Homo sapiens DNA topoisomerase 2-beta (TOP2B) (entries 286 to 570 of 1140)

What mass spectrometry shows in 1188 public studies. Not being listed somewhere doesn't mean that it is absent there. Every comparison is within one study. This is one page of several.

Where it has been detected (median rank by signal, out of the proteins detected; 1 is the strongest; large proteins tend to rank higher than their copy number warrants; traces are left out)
• BE(2)-C cells — rank 970 of 5400 (2 studies, 660 to 1300)
• naive B cells — rank 760 of 3300 (2 studies, 500 to 1000)
• pelvis — rank 980 of 5400 (1 study)
• MM.1S cells — rank 1000 of 5600 (8 studies, middle half 340 to 1500)
• Huh7 cells (Homo sapiens with Severe acute respiratory syndrome coronavirus 2) — rank 1000 of 5900 (2 studies, 400 to 1700)
• CD3+ T cells — rank 750 of 3100 (1 study)
• bone marrow plasma cells — rank 950 of 4900 (2 studies, 150 to 1800)
• K562 cells — rank 1100 of 6000 (20 studies, middle half 500 to 2000)
• B cells — rank 730 of 2900 (3 studies, 71 to 1000)
• HSMM-C3 cells — rank 880 of 4100 (1 study)
• ALL-SIL cells — rank 780 of 3300 (1 study)
• glioblastoma stem cells — rank 740 of 2900 (2 studies, 550 to 940)
• A549-ACE2 cells — rank 1000 of 5700 (3 studies, 400 to 2500)
• SK-N-BE(2) cells — rank 1100 of 6600 (2 studies, 650 to 1600)
• PC-3 cells — rank 1100 of 6400 (9 studies, middle half 630 to 1600)
• pancreatic cancer cells — rank 1100 of 6300 (3 studies, 250 to 1500)
• HEK293T cells (Homo sapiens with Severe acute respiratory syndrome coronavirus 2) — rank 1000 of 5200 (1 study)
• breast tumor — rank 960 of 4600 (5 studies, 670 to 4100)
• A549-ACE2 cells (Homo sapiens with Severe acute respiratory syndrome coronavirus 2) — rank 1100 of 5700 (3 studies, 510 to 2600)
• bone marrow mesenchymal stem cells — rank 1100 of 5500 (2 studies, 440 to 1700)
• colon organoids — rank 1200 of 7500 (1 study)
• iPSC-derived cardiomyocyte differentiation culture — rank 940 of 4400 (1 study)
• 22Rv1 cells — rank 1000 of 5100 (9 studies, middle half 850 to 1300)
• pericytes (Homo sapiens with Severe acute respiratory syndrome coronavirus 2) — rank 1200 of 6500 (1 study)
• BLM cells — rank 1300 of 7700 (1 study)
• dentate gyrus — rank 1000 of 4900 (1 study)
• HMy2.C1R cells — rank 1300 of 7700 (1 study)
• RD cells — rank 1300 of 7700 (2 studies, 1200 to 1400)
• MFM223 and MDA-MB-231 cells — rank 1200 of 6900 (1 study)
• pericytes (Homo sapiens with Human immunodeficiency virus 1 with Severe acute respiratory syndrome coronavirus 2) — rank 1200 of 6500 (1 study)
• EGI-1 cells — rank 1100 of 5800 (1 study)
• neuroepithelial stem cells — rank 850 of 3200 (1 study)
• AsPC-1 cells — rank 1200 of 6700 (1 study)
• iPSC-derived endothelial cells — rank 1200 of 6700 (1 study)
• MCF10A cells — rank 1100 of 5600 (9 studies, middle half 990 to 1800)
• iPSC-derived myoblasts — rank 1200 of 5700 (1 study)
• Caco-2 cells (Homo sapiens with Severe acute respiratory syndrome coronavirus 2) — rank 1100 of 5100 (4 studies, 630 to 2600)
• blastocyst — rank 1200 of 5800 (1 study)
• organotypic epidermis — rank 1300 of 6700 (1 study)
• T cells — rank 970 of 4000 (5 studies, 780 to 1800)
• SiHa cells — rank 580 of 1400 (1 study)
• LNCaP cells — rank 1100 of 5000 (8 studies, middle half 390 to 1500)
• foreskin fibroblasts — rank 1100 of 5100 (2 studies, 650 to 1600)
• HSB-2 cells — rank 900 of 3300 (1 study)
• 1321N1 cells — rank 1600 of 11000 (1 study)
• THP-1 macrophages — rank 1100 of 4800 (8 studies, middle half 690 to 1500)
• neutrophils — rank 870 of 3100 (4 studies, 630 to 1800)
• cerebellar white matter — rank 470 of 890 (1 study)
• pancreas — rank 1300 of 6200 (3 studies, 1100 to 2000)
• skull — rank 1000 of 4200 (2 studies, 790 to 1300)
• GAMG cells — rank 1300 of 7000 (2 studies, 870 to 1800)
• vertebra — rank 1200 of 5700 (1 study)
• liver sinusoidal endothelial cells — rank 1300 of 6800 (1 study)
• blood neutrophils — rank 940 of 3500 (10 studies, middle half 900 to 1100)
• pluripotent stem cells — rank 1200 of 5600 (1 study)
• cholangiocytes — rank 1400 of 7500 (1 study)
• LS174T cells — rank 1200 of 6000 (1 study)
• SK-MEL-239 cells — rank 1100 of 4700 (1 study)
• SK-MEL-28 cells — rank 1400 of 7000 (2 studies, 900 to 1800)
• ChiPS4 cells — rank 1000 of 3900 (1 study)
• MIA PaCa-2 cells — rank 1300 of 6100 (8 studies, middle half 1100 to 2400)
• HCC38 cells — rank 510 of 960 (1 study)
• HUVEC — rank 1300 of 6500 (5 studies, 1100 to 2100)
• astrocytes — rank 1100 of 4800 (2 studies, 580 to 1700)
• subplate — rank 480 of 830 (1 study)
• glioblastoma cells — rank 1200 of 5000 (4 studies, 230 to 1500)
• placental villi (Homo sapiens with Zika virus) — rank 940 of 3200 (1 study)
• Flp-In 293 cells — rank 1500 of 7700 (1 study)
• lung adenocarcinoma cells — rank 1400 of 7100 (2 studies, 460 to 2400)
• OVCAR-8 cells — rank 1300 of 6300 (2 studies, 760 to 1900)
• HEK293 Flp-In cells — rank 1500 of 8400 (1 study)
• SK-OV-3 cells — rank 1200 of 4800 (3 studies, 1000 to 2400)
• brainstem organoids — rank 920 of 3000 (1 study)
• U2OS cells — rank 1200 of 5000 (17 studies, middle half 540 to 1700)
• AMO-1 cells — rank 1100 of 3900 (2 studies, 780 to 1300)
• CuFi-5 cells — rank 1000 of 3700 (1 study)
• endometrium — rank 1100 of 4000 (1 study)
• cardiac organoids — rank 1200 of 5200 (2 studies, 1200 to 1300)
• NLF cells — rank 1000 of 3600 (1 study)
• pancreatic duct-like organoids — rank 1200 of 5200 (2 studies, 670 to 1800)
• dorsal subventricular zone — rank 480 of 770 (1 study)
• T24 cells — rank 1300 of 5700 (3 studies, 670 to 1600)
• colorectal cancer organoids — rank 1400 of 6200 (3 studies, 270 to 2000)
• HT-29 cells — rank 1500 of 7500 (5 studies, 1000 to 2900)
• vertebra bone marrow — rank 1300 of 5400 (1 study)
• cerebellar cortex — rank 500 of 790 (1 study)
• OV81.2 cells — rank 1500 of 7200 (1 study)
• Capan-2 cells — rank 1200 of 4900 (1 study)
• Huh7 cells — rank 1500 of 7300 (10 studies, middle half 1000 to 1600)
• exocrine pancreas parenchyma — rank 1400 of 5900 (1 study)
• HK-2 cells (Homo sapiens with Severe acute respiratory syndrome coronavirus 2) — rank 1200 of 4300 (1 study)
• umbilical cord blood — rank 850 of 2200 (1 study)
• umbilical vein endothelial cells — rank 1300 of 5400 (5 studies, 1100 to 2600)
• MDA-MB-231 cells — rank 1300 of 4900 (29 studies, middle half 840 to 1900)
• hippocampal graft (Homo sapiens with Mus musculus) — rank 1600 of 7600 (1 study)
• esophagus — rank 1200 of 4600 (4 studies, 950 to 2100)
• RH36 cells — rank 1200 of 4300 (1 study)
• LS1034 cells — rank 1600 of 7900 (1 study)
• SeAx cells — rank 1100 of 3500 (1 study)
• SK-N-SH cells — rank 1100 of 3300 (1 study)
• NT2-D1 cells — rank 1300 of 4800 (1 study)
• HEK293 cells — rank 1500 of 6200 (42 studies, middle half 830 to 2000)
• hepatic stellate cells — rank 1500 of 6400 (1 study)
• PC-3 and PC-3M cells — rank 960 of 2600 (1 study)
• placental villi — rank 1100 of 3200 (1 study)
• HFF-1 cells (Homo sapiens with Human betaherpesvirus 5) — rank 1300 of 5100 (1 study)
• Ramos cells — rank 1400 of 5400 (4 studies, 760 to 4500)
• patient-derived tumoroids — rank 1500 of 6600 (1 study)
• SKOV3-IP1 cells — rank 1500 of 6300 (1 study)
• SK-N-SH cells (Homo sapiens with Japanese encephalitis virus) — rank 1100 of 3200 (1 study)
• ACH-3P cells — rank 980 of 2600 (1 study)
• Tig120 fibroblasts — rank 1100 of 3500 (1 study)
• BEAS-2B cells — rank 1400 of 5200 (2 studies, 1300 to 1400)
• pheochromocytoma cells — rank 1200 of 3600 (1 study)
• OMM2.5 cells — rank 1100 of 3400 (1 study)
• SK-MEL-147 cells — rank 1700 of 8000 (1 study)
• epidermal keratinocytes — rank 1100 of 3400 (2 studies, 1100 to 1200)
• SW480 cells — rank 1600 of 6500 (7 studies, 680 to 3300)
• SK-BR-3 cells — rank 1500 of 5600 (3 studies, 140 to 3500)
• pelvis bone marrow — rank 1400 of 5500 (1 study)
• ERα-CALUX cells — rank 1300 of 4700 (1 study)
• adipose tissue mast cells — rank 1100 of 3000 (1 study)
• enteroids — rank 1600 of 6300 (1 study)
• breast — rank 1600 of 6600 (2 studies, 470 to 2700)
• HepG2 cells — rank 1600 of 6400 (18 studies, middle half 1100 to 2000)
• HPNE cells — rank 1400 of 4900 (1 study)
• 451Lu cells — rank 1300 of 4000 (1 study)
• brain — rank 1400 of 5100 (3 studies, 1400 to 2300)
• Purkinje cells — rank 1200 of 3400 (1 study)
• dermal fibroblasts — rank 1500 of 5700 (7 studies, 970 to 2600)
• Expi293F cells — rank 1200 of 3400 (1 study)
• HBEC3-KT cells — rank 1400 of 4600 (1 study)
• white matter — rank 1400 of 4700 (2 studies, 1000 to 1800)
• LN-229 cells — rank 670 of 1100 (1 study)
• epidermis — rank 1100 of 2600 (1 study)
• A375 cells — rank 1600 of 6000 (13 studies, middle half 1100 to 2600)
• hTERT RPE-1 cells — rank 1700 of 7100 (3 studies, 290 to 1800)
• HD-MB03 cells — rank 1400 of 4300 (2 studies, 1100 to 1600)
• IMR-32 cells — rank 1200 of 3200 (1 study)
• skin mast cells — rank 1100 of 2900 (1 study)
• SK-N-SH cells (Homo sapiens with West Nile virus) — rank 1200 of 3200 (1 study)
• brain microvascular endothelial cells — rank 1500 of 4900 (5 studies, 1100 to 2100)
• 2102Ep cells — rank 1200 of 3200 (1 study)
• SUP-T1 cells — rank 1100 of 2700 (2 studies, 750 to 1500)
• SW1990 cells — rank 1800 of 7000 (1 study)
• A2780 cells — rank 1800 of 7300 (3 studies, 770 to 2900)
• LM3 cells — rank 1600 of 5300 (1 study)
• iPSC-derived astrocytes — rank 1800 of 6800 (4 studies, 380 to 2000)
• SK-HEP-1 cells — rank 1300 of 3600 (1 study)
• U-87 MG cells — rank 1500 of 5200 (4 studies, 550 to 1900)
• Huh7 xenograft tumor (Homo sapiens with Mus musculus) — rank 1400 of 4400 (1 study)
• tumor pericytes — rank 1600 of 5600 (1 study)
• MD55A3 cells — rank 1900 of 7700 (1 study)
• neuroblastoma cells — rank 1100 of 2700 (2 studies, 610 to 1600)
• HLE-B3 cells — rank 1500 of 4600 (1 study)
• naive pluripotent stem cells — rank 1400 of 4300 (1 study)
• colorectal adenoma — rank 1600 of 5200 (2 studies, 1500 to 1700)
• myotubes — rank 1500 of 4800 (1 study)
• endothelial colony forming cells — rank 2000 of 8300 (1 study)
• CD8+ T cells — rank 1100 of 2400 (2 studies, 820 to 1300)
• mesenchymal stem cells — rank 1500 of 4800 (4 studies, 940 to 2200)
• thyroid gland — rank 1400 of 4100 (2 studies, 1200 to 1700)
• HEL cells — rank 1600 of 5500 (1 study)
• ReN-derived astrocytes — rank 1100 of 2300 (1 study)
• glioblastoma tumor — rank 1200 of 3100 (1 study)
• monocytes — rank 1200 of 2900 (4 studies, 890 to 1500)
• A549 cells (Homo sapiens with Severe acute respiratory syndrome coronavirus 2) — rank 1400 of 4100 (4 studies, 150 to 1900)
• induced regulatory T cells — rank 1300 of 3500 (1 study)
• NIH:OVCAR-3 cells — rank 1600 of 4900 (1 study)
• KM12 cells — rank 1700 of 5500 (2 studies, 560 to 2800)
• Ewing sarcoma cells — rank 1900 of 7300 (1 study)
• iris — rank 1200 of 2800 (1 study)
• DAOY cells — rank 1900 of 7000 (1 study)
• HFF-1 cells — rank 1600 of 4700 (4 studies, 1100 to 2400)
• pancreatic tumor epithelium — rank 1300 of 3200 (1 study)
• tonsil — rank 1400 of 3600 (2 studies, 1300 to 1500)
• QH cells — rank 1400 of 3500 (1 study)
• 3D bone model — rank 1300 of 3300 (1 study)
• HepAD38 cells — rank 1500 of 4400 (1 study)
• AGS cells — rank 1700 of 5300 (3 studies, 1300 to 1900)
• liver metastasis — rank 1900 of 7000 (1 study)
• HPB-ALL cells — rank 1300 of 3200 (1 study)
• CHLA-266 cells — rank 1200 of 2700 (1 study)
• transplanted colon organoids — rank 1600 of 4700 (1 study)
• activated CD4+ T cells — rank 1400 of 3400 (1 study)
• OKF6/TERT1 cells — rank 1500 of 4100 (1 study)
• KGN cells — rank 1500 of 4100 (3 studies, 760 to 1800)
• H4 cells — rank 1700 of 5100 (1 study)
• stem cell-derived islets — rank 1600 of 4700 (1 study)
• JHOC-5 cells — rank 2000 of 6900 (2 studies, 1400 to 2500)
• HPAF-II cells — rank 1400 of 3400 (2 studies, 1200 to 1500)
• SW480 and SW620 cells — rank 1400 of 3700 (1 study)
• intestinal epithelial cell monolayers — rank 1800 of 5500 (1 study)
• Patu-T cells — rank 1300 of 2800 (1 study)
• OVSAHO cells — rank 1700 of 5000 (1 study)
• urothelial tumor cells — rank 1500 of 3700 (1 study)
• H441 cells — rank 2100 of 7600 (3 studies, 2000 to 2400)
• skull bone marrow — rank 1600 of 4300 (1 study)
• hCMEC/D3 cells — rank 1800 of 5500 (2 studies, 1400 to 2200)
• UM-UC-3 cells — rank 1600 of 4100 (2 studies, 1200 to 1900)
• neural stem cell spheroids — rank 1300 of 2600 (1 study)
• monocyte-derived macrophages — rank 1800 of 5700 (5 studies, 1200 to 3500)
• dermal lymphatic endothelial cells — rank 1700 of 4600 (1 study)
• prostate tumor orthograft (Homo sapiens with Mus musculus) — rank 1300 of 3000 (1 study)
• GSC456 glioblastoma stem cells — rank 2100 of 7000 (1 study)
• coronary artery endothelial cells — rank 1700 of 4700 (3 studies, 1700 to 3000)
• granulosa cells — rank 1700 of 4600 (3 studies, 1200 to 1700)
• pancreatic stroma — rank 1800 of 5300 (1 study)
• BT40 cells — rank 1700 of 4600 (1 study)
• colon mucosa — rank 1600 of 4200 (3 studies, 1400 to 1900)
• synovial fibroblasts — rank 1900 of 6000 (1 study)
• H1944 cells — rank 1300 of 2700 (1 study)
• LPS141 cells — rank 2000 of 6600 (1 study)
• ABC-1 cells — rank 1400 of 3300 (1 study)
• IGROV1 cells — rank 1800 of 5200 (1 study)
• MKN cells — rank 1200 of 2200 (1 study)
• choroid plexus organoids — rank 2000 of 6300 (1 study)
• CD4+ CAR-T cells — rank 1800 of 5100 (1 study)
• C3A cells — rank 1500 of 3400 (1 study)
• BxPC-3 cells — rank 1500 of 3400 (2 studies)
• frontal cortex — rank 1900 of 5500 (2 studies, 1100 to 2700)
• A375R cells — rank 1900 of 5600 (1 study)
• RCC4 cells — rank 2100 of 6300 (1 study)
• QBI-293 cells — rank 2200 of 7000 (1 study)
• HSC-6 cells — rank 1500 of 3200 (1 study)
• DLD-1 cells — rank 1800 of 4600 (7 studies, 670 to 2900)
• cardiac microtissue — rank 1500 of 3300 (1 study)
• aortic endothelial cells — rank 2400 of 8600 (1 study)
• UPMD2 cells — rank 1500 of 3200 (1 study)
• CD8+ T cell clones — rank 1400 of 2800 (1 study)
• N/TERT keratinocytes — rank 1800 of 4700 (1 study)
• urinary bladder — rank 1800 of 4600 (1 study)
• MelJuSo cells — rank 1900 of 5000 (2 studies, 610 to 3200)
• kidney — rank 1700 of 4200 (4 studies, 1300 to 2500)
• macrophages — rank 1600 of 3600 (2 studies, 1500 to 1800)
• liver spheroids — rank 2100 of 5900 (1 study)
• lung endothelial cells — rank 2500 of 8500 (1 study)
• kidney endothelial cells — rank 2500 of 8500 (1 study)
• SUIT-2.028 cells — rank 1100 of 1700 (1 study)
• IMR-90 cells — rank 2300 of 7500 (1 study)
• dental pulp stem cells — rank 1800 of 4400 (1 study)
• brain endothelial cells — rank 2500 of 8500 (1 study)
• ovary — rank 1600 of 3600 (2 studies, 1500 to 1700)
• heart — rank 1700 of 3600 (2 studies, 710 to 2600)
• RPE1 cells — rank 1900 of 4600 (3 studies, 580 to 1900)
• UMRC-2 cells — rank 1400 of 2400 (1 study)
• H460 cells — rank 1900 of 4800 (2 studies, 1800 to 2000)
• NCI-H1650 cells — rank 1600 of 3300 (1 study)
• 2-cell embryo — rank 2200 of 6100 (1 study)
• hippocampus — rank 2000 of 5300 (1 study)
• MUTZ-3 cells — rank 1800 of 4200 (1 study)
• HUVEC-CS cells — rank 2200 of 5900 (1 study)
• Huh1 cells — rank 2100 of 5900 (2 studies, 860 to 3400)
• HCT116 cells — rank 2200 of 6000 (23 studies, middle half 1500 to 2500)
• lung tumor — rank 2000 of 5100 (4 studies, 1400 to 2400)
• skin — rank 1700 of 3600 (8 studies, middle half 1400 to 1900)
• sputum — rank 1400 of 2600 (1 study)
• LNCaP-abl cells — rank 1200 of 1900 (1 study)
• epidermis of skin equivalent — rank 1700 of 3700 (1 study)
• KM12L4a cells — rank 2200 of 5600 (1 study)
• neural stem cells — rank 2600 of 8400 (2 studies, 790 to 4500)
• mammary xenograft tumor (Homo sapiens with Mus musculus) — rank 2600 of 8100 (1 study)
• patient-derived glioblastoma cells — rank 1800 of 4100 (1 study)
• thyroid — rank 1400 of 2200 (1 study)
• RPTEC/TERT1 cells — rank 1800 of 4000 (1 study)
• skin fibroblasts — rank 1900 of 4400 (7 studies, 670 to 3000)
• cerebellum — rank 1800 of 3700 (4 studies, 960 to 2200)
• cerebral cortex — rank 2200 of 5500 (5 studies, 400 to 3200)
• colorectal tumor — rank 1900 of 4000 (5 studies, 1100 to 2300)
• cardiac endothelial cells — rank 2700 of 8400 (1 study)
• OE33 cells — rank 2000 of 4600 (2 studies, 1800 to 2200)
• iPSC-derived macrophages — rank 2200 of 5300 (3 studies, 1800 to 2200)
• trigeminal ganglion — rank 1400 of 2300 (1 study)
• placenta barrier model — rank 2500 of 7000 (1 study)
• esophageal epithelium — rank 1500 of 2500 (1 study)
• breast cell lines — rank 1500 of 2300 (1 study)
• H1975 cells — rank 1700 of 3000 (1 study)
• KURAMOCHI cells — rank 2200 of 5100 (1 study)
• adrenal gland — rank 2400 of 6300 (3 studies, 1600 to 2800)
• epithelial cells — rank 1600 of 2900 (1 study)
• liver endothelial cells — rank 2800 of 8400 (1 study)
• pancreatic islets — rank 2100 of 4700 (3 studies, 780 to 2400)
• VM-Cub-1 cells — rank 1500 of 2400 (1 study)
• pancreatic ductal adenocarcinoma xenograft (Homo sapiens with Mus musculus) — rank 1600 of 2800 (1 study)
• SK-MEL-2 cells — rank 2500 of 6600 (1 study)